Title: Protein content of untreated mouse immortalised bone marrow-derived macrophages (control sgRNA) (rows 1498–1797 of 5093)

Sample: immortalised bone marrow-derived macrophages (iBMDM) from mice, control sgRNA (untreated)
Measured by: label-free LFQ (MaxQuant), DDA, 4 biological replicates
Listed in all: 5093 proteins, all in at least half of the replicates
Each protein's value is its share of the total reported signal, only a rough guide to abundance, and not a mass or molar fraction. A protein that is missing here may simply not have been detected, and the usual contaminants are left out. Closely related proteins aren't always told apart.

Ezrin (Ezr): 0.013%; Cytochrome b-c1 complex subunit 8 (Uqcrq): 0.013%; RAF proto-oncogene serine/threonine-protein kinase (Raf1): 0.013%; Beta-arrestin-2 (Arrb2): 0.013%; Beta-1,4 N-acetylgalactosaminyltransferase 1 (B4galnt1): 0.013%; Calpain-2 catalytic subunit (Capn2): 0.013%; Thymidylate kinase (Dtymk): 0.013%; 26S proteasome non-ATPase regulatory subunit 12 (Psmd12): 0.013%; Zinc finger CCCH-type antiviral protein 1 (Zc3hav1): 0.013%; Serine protease HTRA2, mitochondrial (Htra2): 0.012%; Ferritin light chain 1 (Ftl1): 0.012%; Calcium-binding protein 39 (Cab39): 0.012%; Ubiquitin-like modifier-activating enzyme 6 (Uba6): 0.012%; Translation initiation factor eIF2B subunit delta (Eif2b4): 0.012%; Protein SEC13 homolog (Sec13): 0.012%; Dipeptidyl peptidase 9 (Dpp9): 0.012%; Histone deacetylase complex subunit SAP30 (Sap30): 0.012%; Ubiquitin carboxyl-terminal hydrolase 39 (Usp39): 0.012%; Lactoylglutathione lyase (Glo1): 0.012%; Receptor expression-enhancing protein 5 (Reep5): 0.012%; ATP-dependent (S)-NAD(P)H-hydrate dehydratase (Naxd): 0.012%; Mitochondrial import inner membrane translocase subunit TIM44 (Timm44): 0.012%; Programmed cell death protein 10 (Pdcd10): 0.012%; Protein FAM98A (Fam98a): 0.012%; Atlastin-2 (Atl2): 0.012%; Protein LSM14 homolog A (Lsm14a): 0.012%.
Signal peptidase complex catalytic subunit SEC11C (Sec11c): 0.012%; GDP-fucose protein O-fucosyltransferase 1 (Pofut1): 0.012%; NHP2-like protein 1 (Snu13): 0.012%; Tyrosine-protein kinase BTK (Btk): 0.012%; Leukosialin (Spn): 0.012%; DnaJ homolog subfamily C member 3 (Dnajc3): 0.012%; Stearoyl-CoA desaturase 2 (Scd2): 0.012%; COP9 signalosome complex subunit 2 (Cops2): 0.012%; Calcium load-activated calcium channel (Tmco1): 0.012%; Torsin-1B (Tor1b): 0.012%; N(4)-(beta-N-acetylglucosaminyl)-L-asparaginase (Aga): 0.012%; Band 4.1-like protein 2 (Epb41l2): 0.012%; Low affinity immunoglobulin gamma Fc region receptor II (Fcgr2): 0.012%; V-type proton ATPase 16 kDa proteolipid subunit c (Atp6v0c): 0.012%; Inosine-5'-monophosphate dehydrogenase 1 (Impdh1): 0.012%; Zinc finger CCCH domain-containing protein 15 (Zc3h15): 0.012%; Dolichol-phosphate mannosyltransferase subunit 1 (Dpm1): 0.012%; Lysosome-associated membrane glycoprotein 2 (Lamp2): 0.012%; Argininosuccinate lyase (Asl): 0.012%; Polymerase delta-interacting protein 2 (Poldip2): 0.012%; Toll-like receptor 13 (Tlr13): 0.012%; Small ribosomal subunit protein mS27 (Mrps27): 0.012%; Nuclear pore complex protein Nup98-Nup96 (Nup98): 0.012%; Scaffold attachment factor B1 (Safb): 0.012%; Activator of 90 kDa heat shock protein ATPase homolog 1 (Ahsa1): 0.012%; Electron transfer flavoprotein subunit alpha, mitochondrial (Etfa): 0.012%.
Protein canopy homolog 3 (Cnpy3): 0.012%; Microtubule-associated protein 4 (Map4): 0.012%; Ras-related protein Rab-5C (Rab5c): 0.012%; Lys-63-specific deubiquitinase BRCC36 (Brcc3): 0.012%; Wings apart-like protein homolog (Wapl): 0.012%; Protein disulfide isomerase Creld2 (Creld2): 0.012%; Prefoldin subunit 5 (Pfdn5): 0.012%; 3-hydroxyacyl-CoA dehydrogenase type-2 (Hsd17b10): 0.012%; V-type proton ATPase subunit D (Atp6v1d): 0.012%; Zinc finger protein 330 (Znf330): 0.012%; Rho GTPase-activating protein 17 (Arhgap17): 0.012%; Lymphocyte-specific helicase (Hells): 0.012%; Histone-lysine N-methyltransferase, H3 lysine-36 specific (Nsd1): 0.012%; Stomatin (Stom): 0.012%; von Willebrand factor A domain-containing protein 5A (Vwa5a): 0.012%; Eukaryotic translation initiation factor 1 (Eif1/Eif1b): 0.012%; General transcription factor IIE subunit 2 (Gtf2e2): 0.012%; Protein VAC14 homolog (Vac14): 0.012%; Replication factor C subunit 5 (Rfc5): 0.012%; Splicing factor C9orf78 homolog (Q3TQI7): 0.012%; Mediator of RNA polymerase II transcription subunit 8 (Med8): 0.012%; Acylglycerol kinase, mitochondrial (Agk): 0.012%; Signal recognition particle receptor subunit alpha (Srpra): 0.012%; EH domain-binding protein 1-like protein 1 (Ehbp1l1): 0.012%; Transient receptor potential cation channel subfamily V member 2 (Trpv2): 0.012%; Mitotic checkpoint serine/threonine-protein kinase BUB1 beta (Bub1b): 0.012%.
RAB11-binding protein RELCH (Relch): 0.012%; Mitogen-activated protein kinase 3 (Mapk3): 0.012%; DNA ligase 1 (Lig1): 0.012%; Copper transport protein ATOX1 (Atox1): 0.012%; Nuclear protein localization protein 4 homolog (Nploc4): 0.012%; Heterochromatin protein 1-binding protein 3 (Hp1bp3): 0.012%; Serum response factor-binding protein 1 (Srfbp1): 0.012%; 5'-AMP-activated protein kinase catalytic subunit alpha-1 (Prkaa1): 0.012%; TIP41-like protein (Tiprl): 0.012%; Nuclear cap-binding protein subunit 2 (Ncbp2): 0.012%; 3-hydroxyisobutyrate dehydrogenase, mitochondrial (Hibadh): 0.011%; Polymerase delta-interacting protein 3 (Poldip3): 0.011%; Glutamine amidotransferase-like class 1 domain-containing protein 3, mitochondrial (Gatd3): 0.011%; Endophilin-B2 (Sh3glb2): 0.011%; Small ribosomal subunit protein uS2m (Mrps2): 0.011%; Proteasome subunit beta type-10 (Psmb10): 0.011%; GDP-L-fucose synthase (Gfus): 0.011%; SWI/SNF-related matrix-associated actin-dependent regulator of chromatin subfamily D member 2 (Smarcd2): 0.011%; G-protein-signaling modulator 3 (Gpsm3): 0.011%; N-acetylglucosamine-1-phosphodiester alpha-N-acetylglucosaminidase (Nagpa): 0.011%; Cysteine--tRNA ligase, cytoplasmic (Cars1): 0.011%; ATP-dependent RNA helicase DDX39A (Ddx39a): 0.011%; Vacuolar ATPase assembly protein VMA22 (Vma22): 0.011%; Small nuclear ribonucleoprotein Sm D2 (Snrpd2): 0.011%; Protein transport protein Sec23A (Sec23a): 0.011%; 18S rRNA (guanine-N(7))-methyltransferase (Bud23): 0.011%.
Guanine nucleotide-binding protein-like 3 (Gnl3): 0.011%; Signal-induced proliferation-associated protein 1 (Sipa1): 0.011%; Putative adenosylhomocysteinase 3 (Ahcyl2): 0.011%; Poly(U)-binding-splicing factor PUF60 (Puf60): 0.011%; SWI/SNF complex subunit SMARCC2 (Smarcc2): 0.011%; Alpha-N-acetylgalactosaminidase (Naga): 0.011%; DNA primase small subunit (Prim1): 0.011%; Selenocysteine lyase (Scly): 0.011%; Large ribosomal subunit protein bL27m (Mrpl27): 0.011%; Short-chain specific acyl-CoA dehydrogenase, mitochondrial (Acads): 0.011%; Pyridoxal kinase (Pdxk): 0.011%; Ribosomal oxygenase 1 (Riox1): 0.011%; Porphobilinogen deaminase (Hmbs): 0.011%; Medium-chain specific acyl-CoA dehydrogenase, mitochondrial (Acadm): 0.011%; RNA-binding protein 10 (Rbm10): 0.011%; Protein LTV1 homolog (Ltv1): 0.011%; Nucleolar protein 11 (Nol11): 0.011%; Isoleucine--tRNA ligase, mitochondrial (Iars2): 0.011%; [F-actin]-monooxygenase MICAL1 (Mical1): 0.011%; ADP-ribosylation factor 5 (Arf5): 0.011%; 28S rRNA (uridine-N(3))-methyltransferase (Spout1): 0.011%; Something about silencing protein 10 (Utp3): 0.011%; Inositol 1,4,5-trisphosphate-gated calcium channel ITPR2 (Itpr2): 0.011%; 26S proteasome regulatory subunit 6A (Psmc3): 0.011%; DNA-directed RNA polymerase I subunit RPA2 (Polr1b): 0.011%; Isocitrate dehydrogenase [NAD] subunit gamma 1, mitochondrial (Idh3g): 0.011%.
Alcohol dehydrogenase class-3 (Adh5): 0.011%; RNA-binding protein 26 (Rbm26): 0.011%; Cytosolic Fe-S cluster assembly factor NUBP2 (Nubp2): 0.011%; Crooked neck-like protein 1 (Crnkl1): 0.011%; Very-long-chain enoyl-CoA reductase (Tecr): 0.011%; Proteasome assembly chaperone 4 (Psmg4): 0.011%; Succinate--CoA ligase [GDP-forming] subunit beta, mitochondrial (Suclg2): 0.011%; Aflatoxin B1 aldehyde reductase member 2 (Akr7a2): 0.011%; Enhancer of mRNA-decapping protein 4 (Edc4): 0.011%; Ras-related protein Rab-10 (Rab10): 0.011%; Ribosomal RNA-processing protein 7 homolog A (Rrp7a): 0.011%; Annexin A7 (Anxa7): 0.011%; Translocation protein SEC63 homolog (Sec63): 0.011%; Dynamin-like GTPase OPA1, mitochondrial (Opa1): 0.011%; V-type proton ATPase subunit C 1 (Atp6v1c1): 0.011%; Gem-associated protein 5 (Gemin5): 0.011%; RNA helicase aquarius (Aqr): 0.011%; Ubiquitin-conjugating enzyme E2 K (Ube2k): 0.011%; Proline-, glutamic acid- and leucine-rich protein 1 (Pelp1): 0.011%; Ribosome biogenesis protein WDR12 (Wdr12): 0.011%; Epidermal growth factor receptor kinase substrate 8 (Eps8): 0.011%; Mitochondrial inner membrane protein OXA1L (Oxa1l): 0.011%; Ubiquitin-like protein 4A (Ubl4a): 0.011%; Ras-related protein Rab-8A (Rab8a): 0.011%; UMP-CMP kinase 2, mitochondrial (Cmpk2): 0.011%; 26S proteasome non-ATPase regulatory subunit 14 (Psmd14): 0.011%.
Zinc finger CCCH domain-containing protein 18 (Zc3h18): 0.011%; Translation machinery-associated protein 16 (Tma16): 0.011%; 3-ketoacyl-CoA thiolase A, peroxisomal (Acaa1a): 0.011%; Stromal membrane-associated protein 2 (Smap2): 0.011%; THO complex subunit 6 homolog (Thoc6): 0.011%; 14-3-3 protein eta (Ywhah): 0.011%; tRNA (uracil-5-)-methyltransferase homolog A (Trmt2a): 0.011%; Small ribosomal subunit protein uS3m (Mrps24): 0.011%; Metaxin-1 (Mtx1): 0.011%; Zinc finger protein 280C (Znf280c): 0.011%; Cytochrome c oxidase subunit 7A2, mitochondrial (Cox7a2): 0.011%; Coatomer subunit gamma-1 (Copg1): 0.011%; Exosome complex exonuclease RRP42 (Exosc7): 0.011%; UDP-glucuronosyltransferase 1A7 (Ugt1a7): 0.011%; 55 kDa erythrocyte membrane protein (Mpp1): 0.011%; Elongator complex protein 3 (Elp3): 0.011%; Protein NDRG3 (Ndrg3): 0.011%; WD repeat-containing protein 46 (Wdr46): 0.011%; WD repeat-containing protein 75 (Wdr75): 0.011%; Striatin (Strn): 0.011%; Stalled ribosome sensor GCN1 (Gcn1): 0.011%; Glycolipid transfer protein (Gltp): 0.011%; AP-3 complex subunit beta-1 (Ap3b1): 0.011%; Formin-binding protein 1 (Fnbp1): 0.011%; Signal recognition particle subunit SRP68 (Srp68): 0.011%; Large ribosomal subunit protein uL30m (Mrpl30): 0.011%.
DNA-directed RNA polymerase II subunit RPB9 (Polr2i): 0.011%; Tetratricopeptide repeat protein 5 (Ttc5): 0.011%; PDZ domain-containing protein GIPC1 (Gipc1): 0.011%; RWD domain-containing protein 1 (Rwdd1): 0.011%; Protein sel-1 homolog 1 (Sel1l): 0.011%; AP-2 complex subunit alpha-2 (Ap2a2): 0.011%; Epoxide hydrolase 1 (Ephx1): 0.011%; Protein BUD31 homolog (Bud31): 0.011%; Centrosomal protein of 170 kDa (Cep170): 0.011%; Large ribosomal subunit protein mL53 (Mrpl53): 0.011%; Cytochrome b-c1 complex subunit Rieske, mitochondrial (Uqcrfs1): 0.011%; Host cell factor 1 (Hcfc1): 0.011%; Protein phosphatase 1A (Ppm1a): 0.011%; Catenin delta-1 (Ctnnd1): 0.011%; N-acetylglucosamine-6-phosphate deacetylase (Amdhd2): 0.011%; Cytokine receptor-like factor 3 (Crlf3): 0.011%; V-type proton ATPase subunit G 1 (Atp6v1g1): 0.011%; GEM-interacting protein (Gmip): 0.011%; Rab GTPase-binding effector protein 1 (Rabep1): 0.011%; NADH dehydrogenase [ubiquinone] 1 beta subcomplex subunit 7 (Ndufb7): 0.01%; NADH dehydrogenase [ubiquinone] iron-sulfur protein 5 (Ndufs5): 0.01%; Testis-expressed protein 264 homolog (Tex264): 0.01%; Receptor-interacting serine/threonine-protein kinase 3 (Ripk3): 0.01%; BRI3-binding protein (Bri3bp): 0.01%; Apoptosis regulator BAX (Bax): 0.01%; Bifunctional UDP-N-acetylglucosamine 2-epimerase/N-acetylmannosamine kinase (Gne): 0.01%.
Tuftelin-interacting protein 11 (Tfip11): 0.01%; Mitochondrial import inner membrane translocase subunit TIM50 (Timm50): 0.01%; Lipoma-preferred partner homolog (Lpp): 0.01%; Endoplasmic reticulum transmembrane helix translocase (Atp13a1): 0.01%; Endoplasmic reticulum resident protein 29 (Erp29): 0.01%; Estradiol 17-beta-dehydrogenase 11 (Hsd17b11): 0.01%; Mitochondrial import receptor subunit TOM40 homolog (Tomm40): 0.01%; Ribosomal biogenesis factor (Rbis): 0.01%; Integrator complex subunit 4 (Ints4): 0.01%; WASH complex subunit 4 (Washc4): 0.01%; DNA repair protein RAD50 (Rad50): 0.01%; Coiled-coil domain-containing protein 124 (Ccdc124): 0.01%; Importin-13 (Ipo13): 0.01%, found in 3 of 4; Rap1 GTPase-GDP dissociation stimulator 1 (Rap1gds1): 0.01%; Docking protein 3 (Dok3): 0.01%; Beta-galactosidase (Glb1): 0.01%; Stefin-2 (Stfa2): 0.01%; Cysteine desulfurase (Nfs1): 0.01%; FYVE, RhoGEF and PH domain-containing protein 3 (Fgd3): 0.01%; Chromobox protein homolog 3 (Cbx3): 0.01%; Ribosome production factor 2 homolog (Rpf2): 0.01%; H/ACA ribonucleoprotein complex non-core subunit NAF1 (Naf1): 0.01%; Alanine--tRNA ligase, cytoplasmic (Aars1): 0.01%; pre-mRNA 3' end processing protein WDR33 (Wdr33): 0.01%; MOB kinase activator 1A (Mob1a): 0.01%; Protein CUSTOS (Custos): 0.01%.
THO complex subunit 2 (Thoc2): 0.01%; NADH dehydrogenase [ubiquinone] iron-sulfur protein 3, mitochondrial (Ndufs3): 0.01%; COP9 signalosome complex subunit 1 (Gps1): 0.01%; Protein arginine N-methyltransferase 7 (Prmt7): 0.01%; Nuclear RNA export factor 1 (Nxf1): 0.01%; Gamma-soluble NSF attachment protein (Napg): 0.01%; Actin-related protein 2/3 complex subunit 5-like protein (Arpc5l): 0.01%; Spermine synthase (Sms): 0.01%; U3 small nucleolar ribonucleoprotein protein IMP3 (Imp3): 0.01%; Eukaryotic translation initiation factor 4E type 2 (Eif4e2): 0.01%; Cell division cycle-associated protein 3 (Cdca3): 0.01%; Nucleoporin NDC1 (Ndc1): 0.01%; Torsin-3A (Tor3a): 0.01%; N-acetylgalactosaminyltransferase 7 (Galnt7): 0.01%; Large ribosomal subunit protein bL9m (Mrpl9): 0.01%; Histone deacetylase complex subunit SAP18 (Sap18): 0.01%; Ribulose-phosphate 3-epimerase (Rpe): 0.01%; Nuclear receptor-binding protein (Nrbp1): 0.01%; Exosome complex component RRP46 (Exosc5): 0.01%; AMSH-like protease (Stambpl1): 0.0099%; Alpha-taxilin (Txlna): 0.0099%; WD repeat-containing protein 74 (Wdr74): 0.0099%; ADP/ATP translocase 1 (Slc25a4): 0.0099%; tRNA-dihydrouridine(20) synthase [NAD(P)+]-like (Dus2): 0.0099%; Macrophage colony-stimulating factor 1 receptor (Csf1r): 0.0099%; Sister chromatid cohesion protein PDS5 homolog B (Pds5b): 0.0099%.
Serine hydroxymethyltransferase, cytosolic (Shmt1): 0.0099%; Mitochondrial fission regulator 2 (Mtfr2): 0.0099%, found in 2 of 4; YTH domain-containing family protein 3 (Ythdf3): 0.0099%; Rho-related GTP-binding protein RhoC (Rhoc): 0.0099%; Sec1 family domain-containing protein 1 (Scfd1): 0.0099%; p21-activated protein kinase-interacting protein 1 (Pak1ip1): 0.0099%; Paraspeckle component 1 (Pspc1): 0.0099%; Alpha-galactosidase A (Gla): 0.0099%; Guanine nucleotide-binding protein G(s) subunit alpha isoforms short (Gnas): 0.0099%; Thymidylate synthase (Tyms): 0.0099%; Mini-chromosome maintenance complex-binding protein (Mcmbp): 0.0099%; Neutrophil cytosol factor 4 (Ncf4): 0.0099%; Ras-related protein Rab-1A (Rab1a): 0.0099%; Aldehyde dehydrogenase family 3 member A2 (Aldh3a2): 0.0098%; U4/U6 small nuclear ribonucleoprotein Prp31 (Prpf31): 0.0098%; Receptor-interacting serine/threonine-protein kinase 1 (Ripk1): 0.0098%; Bifunctional coenzyme A synthase (Coasy): 0.0098%; DnaJ homolog subfamily C member 9 (Dnajc9): 0.0098%; DNA dC->dU-editing enzyme APOBEC-3 (Apobec3): 0.0098%; Serine/threonine-protein phosphatase 6 catalytic subunit (Ppp6c): 0.0098%; Methyl-CpG-binding domain protein 3 (Mbd3): 0.0098%; Amidophosphoribosyltransferase (Ppat): 0.0098%; MICOS complex subunit Mic10 (Micos10): 0.0098%; Phosphatidylinositol-3-phosphatase SAC1 (Sacm1l): 0.0098%; Transcription factor Sp1 (Sp1): 0.0097%; Kinesin-like protein KIF11 (Kif11): 0.0097%.
Membrane-associated progesterone receptor component 1 (Pgrmc1): 0.0097%; Mitochondrial adenyl nucleotide antiporter SLC25A24 (Slc25a24): 0.0097%; Regulator of G-protein signaling 10 (Rgs10): 0.0097%; Ubiquitin-like-conjugating enzyme ATG3 (Atg3): 0.0097%; Ubiquitin carboxyl-terminal hydrolase 10 (Usp10): 0.0097%; RNA-binding protein PNO1 (Pno1): 0.0097%; Probable cytosolic iron-sulfur protein assembly protein CIAO1 (Ciao1): 0.0097%; U3 small nucleolar RNA-associated protein 25 homolog (Utp25): 0.0097%; Ras-related protein Rap-1b (Rap1b): 0.0097%; Protein phosphatase inhibitor 2 (Ppp1r2): 0.0097%; Protein Abitram (Abitram): 0.0096%; Apolipoprotein B receptor (Apobr): 0.0096%; Proton-coupled zinc antiporter SLC30A1 (Slc30a1): 0.0096%; Guanylate kinase (Guk1): 0.0096%.